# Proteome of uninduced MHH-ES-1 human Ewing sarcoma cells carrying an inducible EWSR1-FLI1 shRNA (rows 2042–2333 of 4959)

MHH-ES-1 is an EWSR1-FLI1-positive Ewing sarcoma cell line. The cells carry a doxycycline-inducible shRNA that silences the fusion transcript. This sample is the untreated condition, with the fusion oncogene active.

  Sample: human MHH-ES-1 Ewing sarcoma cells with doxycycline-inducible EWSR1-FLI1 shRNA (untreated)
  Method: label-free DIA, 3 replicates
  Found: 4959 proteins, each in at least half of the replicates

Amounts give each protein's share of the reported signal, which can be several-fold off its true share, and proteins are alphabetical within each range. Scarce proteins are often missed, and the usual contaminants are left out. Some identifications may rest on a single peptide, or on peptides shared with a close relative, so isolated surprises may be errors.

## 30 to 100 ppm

| gene | accession | protein name |
| --- | --- | --- |
| ACAP2 | Q15057 | Arf-GAP with coiled-coil, ANK repeat and PH domain-containing protein 2 |
| ACP1 | P24666 | Low molecular weight phosphotyrosine protein phosphatase |
| AGTRAP | Q6RW13 | Type-1 angiotensin II receptor-associated protein |
| AHCYL1 | O43865 | S-adenosylhomocysteine hydrolase-like protein 1 |
| AIDA | Q96BJ3 | Axin interactor, dorsalization-associated protein |
| AIP | O00170 | AH receptor-interacting protein |
| AK4 | P27144 | Adenylate kinase 4, mitochondrial |
| AKAP8 | O43823 | A-kinase anchor protein 8 |
| AKAP8L | Q9ULX6 | A-kinase anchor protein 8-like |
| ALG9 | Q9H6U8 | Alpha-1,2-mannosyltransferase ALG9 |
| AMER2 | Q8N7J2 | APC membrane recruitment protein 2 |
| ANKLE2 | Q86XL3 | Ankyrin repeat and LEM domain-containing protein 2 |
| ANPEP | P15144 | Aminopeptidase N |
| AP1M1 | Q9BXS5 | AP-1 complex subunit mu-1 |
| APOL2 | Q9BQE5 | Apolipoprotein L2 |
| ARF6 | P62330 | ADP-ribosylation factor 6 |
| ARFGAP1 | Q8N6T3 | ADP-ribosylation factor GTPase-activating protein 1 |
| ARIH1 | Q9Y4X5 | E3 ubiquitin-protein ligase ARIH1 |
| ARL1 | P40616 | ADP-ribosylation factor-like protein 1 |
| ASF1A | Q9Y294 | Histone chaperone ASF1A |
| ATP2B1 | P20020 | Plasma membrane calcium-transporting ATPase 1 |
| ATP5PD | O75947 | ATP synthase peripheral stalk subunit d, mitochondrial |
| ATP6V0A1 | Q93050 | V-type proton ATPase 116 kDa subunit a 1 |
| ATP6V0D1 | P61421 | V-type proton ATPase subunit d 1 |
| ATP6V1G1 | O75348 | V-type proton ATPase subunit G 1 |
| BAZ1A | Q9NRL2 | Bromodomain adjacent to zinc finger domain protein 1A |
| BCL11B | Q9C0K0 | B-cell lymphoma/leukemia 11B |
| BRD4 | O60885 | Bromodomain-containing protein 4 |
| CCDC124 | Q96CT7 | Coiled-coil domain-containing protein 124 |
| CDK6 | Q00534 | Cyclin-dependent kinase 6 |
| CDK9 | P50750 | Cyclin-dependent kinase 9 |
| CENPB | P07199 | Major centromere autoantigen B |
| CHAMP1 | Q96JM3 | Chromosome alignment-maintaining phosphoprotein 1 |
| CHCHD3 | Q9NX63 | MICOS complex subunit MIC19 |
| CHD5 | Q8TDI0 | Chromodomain-helicase-DNA-binding protein 5 |
| CHID1 | Q9BWS9 | Chitinase domain-containing protein 1 |
| CISD1 | Q9NZ45 | CDGSH iron-sulfur domain-containing protein 1 |
| CLIP1 | P30622 | CAP-Gly domain-containing linker protein 1 |
| CNP | P09543 | 2',3'-cyclic-nucleotide 3'-phosphodiesterase |
| COL3A1 | P02461 | Collagen alpha-1(III) chain |
| CPVL | Q9H3G5 | Probable serine carboxypeptidase CPVL |
| CROCC | Q5TZA2 | Rootletin |
| CRTAP | O75718 | Cartilage-associated protein |
| CRYBG3 | Q68DQ2 | Very large A-kinase anchor protein |
| CWF19L1 | Q69YN2 | CWF19-like protein 1 |
| CYB5A | P00167 | Cytochrome b5 |
| CYB5R1 | Q9UHQ9 | NADH-cytochrome b5 reductase 1 |
| DCTN4 | Q9UJW0 | Dynactin subunit 4 |
| DCXR | Q7Z4W1 | L-xylulose reductase |
| DDX56 | Q9NY93 | Probable ATP-dependent RNA helicase DDX56 |
| DHX34 | Q14147 | Probable ATP-dependent RNA helicase DHX34 |
| DHX38 | Q92620 | Pre-mRNA-splicing factor ATP-dependent RNA helicase PRP16 |
| DHX40 | Q8IX18 | Probable ATP-dependent RNA helicase DHX40 |
| DHX8 | Q14562 | ATP-dependent RNA helicase DHX8 |
| DLG1 | Q12959 | Disks large homolog 1 |
| DNAJC10 | Q8IXB1 | DnaJ homolog subfamily C member 10 |
| DNPEP | Q9ULA0 | Aspartyl aminopeptidase |
| DNTTIP2 | Q5QJE6 | Deoxynucleotidyltransferase terminal-interacting protein 2 |
| DOCK1 | Q14185 | Dedicator of cytokinesis protein 1 |
| DOCK7 | Q96N67 | Dedicator of cytokinesis protein 7 |
| DRAP1 | Q14919 | Dr1-associated corepressor |
| EARS2 | Q5JPH6 | Nondiscriminating glutamyl-tRNA synthetase EARS2, mitochondrial |
| EDC3 | Q96F86 | Enhancer of mRNA-decapping protein 3 |
| EFHD2 | Q96C19 | EF-hand domain-containing protein D2 |
| EIF3C | Q99613 | Eukaryotic translation initiation factor 3 subunit C |
| ELOB | Q15370 | Elongin-B |
| ELOVL5 | Q9NYP7 | Very long chain fatty acid elongase 5 |
| EPHX1 | P07099 | Epoxide hydrolase 1 |
| EPS15 | P42566 | Epidermal growth factor receptor substrate 15 |
| ERAP1 | Q9NZ08 | Endoplasmic reticulum aminopeptidase 1 |
| ERH | P84090 | Enhancer of rudimentary homolog |
| EXOC7 | Q9UPT5 | Exocyst complex component 7 |
| EXOSC2 | Q13868 | Exosome complex component RRP4 |
| EXOSC6 | Q5RKV6 | Exosome complex component MTR3 |
| FERMT2 | Q96AC1 | Fermitin family homolog 2 |
| FKBP9 | O95302 | Peptidyl-prolyl cis-trans isomerase FKBP9 |
| FMR1 | Q06787 | Fragile X messenger ribonucleoprotein 1 |
| GALK1 | P51570 | Galactokinase |
| GATD3 | P0DPI2 | Glutamine amidotransferase-like class 1 domain-containing protein 3, mitochondrial |
| GCFC2 | P16383 | Intron Large complex component GCFC2 |
| GGCT | O75223 | Gamma-glutamylcyclotransferase |
| GJA1 | P17302 | Gap junction alpha-1 protein |
| GNA13 | Q14344 | Guanine nucleotide-binding protein subunit alpha-13 |
| GNAQ | P50148 | Guanine nucleotide-binding protein G(q) subunit alpha |
| GNL2 | Q13823 | Nucleolar GTP-binding protein 2 |
| GOLGA3 | Q08378 | Golgin subfamily A member 3 |
| GOSR2 | O14653 | Golgi SNAP receptor complex member 2 |
| GRB2 | P62993 | Growth factor receptor-bound protein 2 |
| GTF2F1 | P35269 | General transcription factor IIF subunit 1 |
| H2AC21 | Q8IUE6 | Histone H2A type 2-B |
| HIBADH | P31937 | 3-hydroxyisobutyrate dehydrogenase, mitochondrial |
| HLA-F | P30511 | HLA class I histocompatibility antigen, alpha chain F |
| HLA-G | P17693 | HLA class I histocompatibility antigen, alpha chain G |
| HMOX2 | P30519 | Heme oxygenase 2 |
| IGSF8 | Q969P0 | Immunoglobulin superfamily member 8 |
| IKBKB | O14920 | Inhibitor of nuclear factor kappa-B kinase subunit beta |
| ILKAP | Q9H0C8 | Integrin-linked kinase-associated serine/threonine phosphatase 2C |
| IMPA1 | P29218 | Inositol monophosphatase 1 |
| INTS3 | Q68E01 | Integrator complex subunit 3 |
| IPO11 | Q9UI26 | Importin-11 |
| IQGAP2 | Q13576 | Ras GTPase-activating-like protein IQGAP2 |
| IRF2BP2 | Q7Z5L9 | Interferon regulatory factor 2-binding protein 2 |
| IST1 | P53990 | IST1 homolog |
| ITGA1 | P56199 | Integrin alpha-1 |
| JPT1 | Q9UK76 | Jupiter microtubule associated homolog 1 |
| KHDRBS3 | O75525 | KH domain-containing, RNA-binding, signal transduction-associated protein 3 |
| KIF15 | Q9NS87 | Kinesin-like protein KIF15 |
| KIF1B | O60333 | Kinesin-like protein KIF1B |
| KIF22 | Q14807 | Kinesin-like protein KIF22 |
| KIFC1 | Q9BW19 | Kinesin-like protein KIFC1 |
| KMT2C | Q8NEZ4 | Histone-lysine N-methyltransferase 2C |
| KPNA3 | O00505 | Importin subunit alpha-4 |
| LAMB1 | P07942 | Laminin subunit beta-1 |
| LCP1 | P13796 | Plastin-2 |
| LEMD2 | Q8NC56 | LEM domain-containing protein 2 |
| LEMD3 | Q9Y2U8 | Inner nuclear membrane protein Man1 |
| LMAN2L | Q9H0V9 | VIP36-like protein |
| LNPEP | Q9UIQ6 | Leucyl-cystinyl aminopeptidase |
| LSM4 | Q9Y4Z0 | U6 snRNA-associated Sm-like protein LSm4 |
| LSM7 | Q9UK45 | U6 snRNA-associated Sm-like protein LSm7 |
| LUZP1 | Q86V48 | Leucine zipper protein 1 |
| MAST4 | O15021 | Microtubule-associated serine/threonine-protein kinase 4 |
| MEN1 | O00255 | Menin |
| MPRIP | Q6WCQ1 | Myosin phosphatase Rho-interacting protein |
| MRPL1 | Q9BYD6 | Large ribosomal subunit protein uL1m |
| MRPL10 | Q7Z7H8 | Large ribosomal subunit protein uL10m |
| MRPL13 | Q9BYD1 | Large ribosomal subunit protein uL13m |
| MRPL15 | Q9P015 | Large ribosomal subunit protein uL15m |
| MRPL19 | P49406 | Large ribosomal subunit protein bL19m |
| MRPL22 | Q9NWU5 | Large ribosomal subunit protein uL22m |
| MRPL24 | Q96A35 | Large ribosomal subunit protein uL24m |
| MRPL3 | P09001 | Large ribosomal subunit protein uL3m |
| MRPL44 | Q9H9J2 | Large ribosomal subunit protein mL44 |
| MRPL58 | Q14197 | Large ribosomal subunit protein mL62 |
| MRPL9 | Q9BYD2 | Large ribosomal subunit protein bL9m |
| MRPS18A | Q9NVS2 | Large ribosomal subunit protein mL66 |
| MRPS22 | P82650 | Small ribosomal subunit protein mS22 |
| MRPS27 | Q92552 | Small ribosomal subunit protein mS27 |
| MTMR6 | Q9Y217 | Phosphatidylinositol-3,5-bisphosphate 3-phosphatase MTMR6 |
| MTR | Q99707 | Methionine synthase |
| MTX1 | Q13505 | Metaxin-1 |
| MVD | P53602 | Diphosphomevalonate decarboxylase |
| MYLK | Q15746 | Myosin light chain kinase, smooth muscle |
| NAA10 | P41227 | N-alpha-acetyltransferase 10 |
| NARS2 | Q96I59 | Asparaginyl-tRNA synthetase |
| NBN | O60934 | Nibrin |
| NDUFB4 | O95168 | NADH dehydrogenase [ubiquinone] 1 beta subcomplex subunit 4 |
| NDUFB5 | O43674 | NADH dehydrogenase [ubiquinone] 1 beta subcomplex subunit 5, mitochondrial |
| NELFE | P18615 | Negative elongation factor E |
| NEMF | O60524 | Ribosome quality control complex subunit NEMF |
| NIF3L1 | Q9GZT8 | NIF3-like protein 1 |
| NKRF | O15226 | NF-kappa-B-repressing factor |
| NOC3L | Q8WTT2 | Nucleolar complex protein 3 homolog |
| NOL11 | Q9H8H0 | Nucleolar protein 11 |
| NOP14 | P78316 | Nucleolar protein 14 |
| NPAT | Q14207 | Protein NPAT |
| NQO1 | P15559 | NAD(P)H dehydrogenase [quinone] 1 |
| NSA2 | O95478 | Ribosome biogenesis protein NSA2 homolog |
| NSMCE3 | Q96MG7 | Non-structural maintenance of chromosomes element 3 homolog |
| NT5DC1 | Q5TFE4 | 5'-nucleotidase domain-containing protein 1 |
| NT5E | P21589 | 5'-nucleotidase |
| NTPCR | Q9BSD7 | Cancer-related nucleoside-triphosphatase |
| NUDT1 | P36639 | Oxidized purine nucleoside triphosphate hydrolase |
| NUP35 | Q8NFH5 | Nucleoporin NUP35 |
| NUP37 | Q8NFH4 | Nucleoporin Nup37 |
| NUP58 | Q9BVL2 | Nucleoporin p58/p45 |
| NXN | Q6DKJ4 | Nucleoredoxin |
| OASL | Q15646 | 2'-5'-oligoadenylate synthase-like protein |
| OSBPL9 | Q96SU4 | Oxysterol-binding protein-related protein 9 |
| OSTC | Q9NRP0 | Oligosaccharyltransferase complex subunit OSTC |
| P3H1 | Q32P28 | Prolyl 3-hydroxylase 1 |
| PAIP1 | Q9H074 | Polyadenylate-binding protein-interacting protein 1 |
| PCNT | O95613 | Pericentrin |
| PCYOX1 | Q9UHG3 | Prenylcysteine oxidase 1 |
| PDCL3 | Q9H2J4 | Phosducin-like protein 3 |
| PDE3A | Q14432 | cGMP-inhibited 3',5'-cyclic phosphodiesterase 3A |
| PDIA5 | Q14554 | Protein disulfide-isomerase A5 |
| PDLIM7 | Q9NR12 | PDZ and LIM domain protein 7 |
| PEG10 | Q86TG7 | Retrotransposon-derived protein PEG10 |
| PI4KA | P42356 | Phosphatidylinositol 4-kinase alpha |
| PLD3 | Q8IV08 | 5'-3' exonuclease PLD3 |
| PNO1 | Q9NRX1 | RNA-binding protein PNO1 |
| POLD2 | P49005 | DNA polymerase delta subunit 2 |
| POLDIP2 | Q9Y2S7 | Polymerase delta-interacting protein 2 |
| POLR1C | O15160 | DNA-directed RNA polymerases I and III subunit RPAC1 |
| POLR2H | P52434 | DNA-directed RNA polymerases I, II, and III subunit RPABC3 |
| POLR3C | Q9BUI4 | DNA-directed RNA polymerase III subunit RPC3 |
| PPAN | Q9NQ55 | Suppressor of SWI4 1 homolog |
| PPIH | O43447 | Peptidyl-prolyl cis-trans isomerase H |
| PPIL4 | Q8WUA2 | Peptidyl-prolyl cis-trans isomerase-like 4 |
| PPP1R10 | Q96QC0 | Serine/threonine-protein phosphatase 1 regulatory subunit 10 |
| PPP1R14B | Q96C90 | Protein phosphatase 1 regulatory subunit 14B |
| PPRC1 | Q5VV67 | Peroxisome proliferator-activated receptor gamma coactivator-related protein 1 |
| PRIM2 | P49643 | DNA primase large subunit |
| PRKAG1 | P54619 | 5'-AMP-activated protein kinase subunit gamma-1 |
| PRKAR2A | P13861 | cAMP-dependent protein kinase type II-alpha regulatory subunit |
| PRP4K | Q13523 | Serine/threonine-protein kinase PRP4 homolog |
| PRPSAP2 | O60256 | Phosphoribosyl pyrophosphate synthase-associated protein 2 |
| PSME4 | Q14997 | Proteasome activator complex subunit 4 |
| PTGES2 | Q9H7Z7 | Prostaglandin E synthase 2 |
| PTRH2 | Q9Y3E5 | Peptidyl-tRNA hydrolase 2, mitochondrial |
| PUM1 | Q14671 | Pumilio homolog 1 |
| PUS7 | Q96PZ0 | Pseudouridylate synthase 7 homolog |
| QTRT1 | Q9BXR0 | Queuine tRNA-ribosyltransferase catalytic subunit 1 |
| RAB13 | P51153 | Ras-related protein Rab-13 |
| RABGAP1 | Q9Y3P9 | Rab GTPase-activating protein 1 |
| RAP1B | P61224 | Ras-related protein Rap-1b |
| RAP1GAP | P47736 | Rap1 GTPase-activating protein 1 |
| RAP1GDS1 | P52306 | Rap1 GTPase-GDP dissociation stimulator 1 |
| RBM15 | Q96T37 | RNA-binding protein 15 |
| RBM17 | Q96I25 | Splicing factor 45 |
| RBM22 | Q9NW64 | Pre-mRNA-splicing factor RBM22 |
| RBM26 | Q5T8P6 | RNA-binding protein 26 |
| RFC1 | P35251 | Replication factor C subunit 1 |
| RFC5 | P40937 | Replication factor C subunit 5 |
| RHOG | P84095 | Rho-related GTP-binding protein RhoG |
| RMDN3 | Q96TC7 | Regulator of microtubule dynamics protein 3 |
| RNF20 | Q5VTR2 | E3 ubiquitin-protein ligase BRE1A |
| RPS29 | P62273 | Small ribosomal subunit protein uS14 |
| RPTOR | Q8N122 | Regulatory-associated protein of mTOR |
| RTCA | O00442 | RNA 3'-terminal phosphate cyclase |
| SARS2 | Q9NP81 | Serine--tRNA ligase, mitochondrial |
| SCAF4 | O95104 | SR-related and CTD-associated factor 4 |
| SCAMP2 | O15127 | Secretory carrier-associated membrane protein 2 |
| SEC16A | O15027 | Protein transport protein Sec16A |
| SELENOO | Q9BVL4 | Protein adenylyltransferase SelO, mitochondrial |
| SETD3 | Q86TU7 | Actin-histidine N-methyltransferase |
| SKIC3 | Q6PGP7 | Superkiller complex protein 3 |
| SLC27A4 | Q6P1M0 | Long-chain fatty acid transport protein 4 |
| SLC7A11 | Q9UPY5 | Cystine/glutamate transporter |
| SLIRP | Q9GZT3 | SRA stem-loop-interacting RNA-binding protein, mitochondrial |
| SNX27 | Q96L92 | Sorting nexin-27 |
| SNX3 | O60493 | Sorting nexin-3 |
| SNX6 | Q9UNH7 | Sorting nexin-6 |
| SPR | P35270 | Sepiapterin reductase |
| SRPK1 | Q96SB4 | SRSF protein kinase 1 |
| SRSF10 | O75494 | Serine/arginine-rich splicing factor 10 |
| STRBP | Q96SI9 | Spermatid perinuclear RNA-binding protein |
| STX11 | O75558 | Syntaxin-11 |
| STX12 | Q86Y82 | Syntaxin-12 |
| STX7 | O15400 | Syntaxin-7 |
| SUCLG2 | Q96I99 | Succinate--CoA ligase [GDP-forming] subunit beta, mitochondrial |
| TAB1 | Q15750 | TGF-beta-activated kinase 1 and MAP3K7-binding protein 1 |
| TACO1 | Q9BSH4 | Translational activator of cytochrome c oxidase 1 |
| TAOK1 | Q7L7X3 | Serine/threonine-protein kinase TAO1 |
| TBCE | Q15813 | Tubulin-specific chaperone E |
| TFIP11 | Q9UBB9 | Tuftelin-interacting protein 11 |
| THOC5 | Q13769 | THO complex subunit 5 |
| THOC6 | Q86W42 | THO complex subunit 6 |
| TIAL1 | Q01085 | Nucleolysin TIAR |
| TK1 | P04183 | Thymidine kinase, cytosolic |
| TLE3 | Q04726 | Transducin-like enhancer protein 3 |
| TLN2 | Q9Y4G6 | Talin-2 |
| TM9SF4 | Q92544 | Transmembrane 9 superfamily member 4 |
| TMA16 | Q96EY4 | Translation machinery-associated protein 16 |
| TMEM165 | Q9HC07 | Putative divalent cation/proton antiporter TMEM165 |
| TNRC6A | Q8NDV7 | Trinucleotide repeat-containing gene 6A protein |
| TNRC6B | Q9UPQ9 | Trinucleotide repeat-containing gene 6B protein |
| TOE1 | Q96GM8 | Target of EGR1 protein 1 |
| TOMM20 | Q15388 | Mitochondrial import receptor subunit TOM20 homolog |
| TP53 | P04637 | Cellular tumor antigen p53 |
| TPT1 | P13693 | Translationally-controlled tumor protein |
| TRIM16 | O95361 | Tripartite motif-containing protein 16 |
| TRIM33 | Q9UPN9 | E3 ubiquitin-protein ligase TRIM33 |
| TRIP13 | Q15645 | Pachytene checkpoint protein 2 homolog |
| TRMT1 | Q9NXH9 | tRNA (guanine(26)-N(2))-dimethyltransferase |
| TRMT112 | Q9UI30 | Multifunctional methyltransferase subunit TRM112-like protein |
| TRMT2A | Q8IZ69 | tRNA (uracil-5-)-methyltransferase homolog A |
| TRMT6 | Q9UJA5 | tRNA (adenine(58)-N(1))-methyltransferase non-catalytic subunit TRM6 |
| TSG101 | Q99816 | Tumor susceptibility gene 101 protein |
| TSPYL5 | Q86VY4 | Testis-specific Y-encoded-like protein 5 |
| TST | Q16762 | Thiosulfate sulfurtransferase |
| TWF2 | Q6IBS0 | Twinfilin-2 |
| TXLNA | P40222 | Alpha-taxilin |
| UBA3 | Q8TBC4 | NEDD8-activating enzyme E1 catalytic subunit |
| UBE2T | Q9NPD8 | Ubiquitin-conjugating enzyme E2 T |
| UBE2V1 | Q13404 | Ubiquitin-conjugating enzyme E2 variant 1 |
| UBE4A | Q14139 | Ubiquitin conjugation factor E4 A |
| UBLCP1 | Q8WVY7 | Ubiquitin-like domain-containing CTD phosphatase 1 |
| UGP2 | Q16851 | UTP--glucose-1-phosphate uridylyltransferase |
| USP48 | Q86UV5 | Ubiquitin carboxyl-terminal hydrolase 48 |
| USP8 | P40818 | Ubiquitin carboxyl-terminal hydrolase 8 |
| UTP14A | Q9BVJ6 | U3 small nucleolar RNA-associated protein 14 homolog A |
| VPS39 | Q96JC1 | Vam6/Vps39-like protein |
| VPS52 | Q8N1B4 | Vacuolar protein sorting-associated protein 52 homolog |
| WDR48 | Q8TAF3 | WD repeat-containing protein 48 |
| WDR82 | Q6UXN9 | WD repeat-containing protein 82 |
| YLPM1 | P49750 | YLP motif-containing protein 1 |
| YY1 | P25490 | Transcriptional repressor protein YY1 |
| ZNF598 | Q86UK7 | E3 ubiquitin-protein ligase ZNF598 |
| ZNF766 | Q5HY98 | Zinc finger protein 766 |
| ZZEF1 | O43149 | Zinc finger ZZ-type and EF-hand domain-containing protein 1 |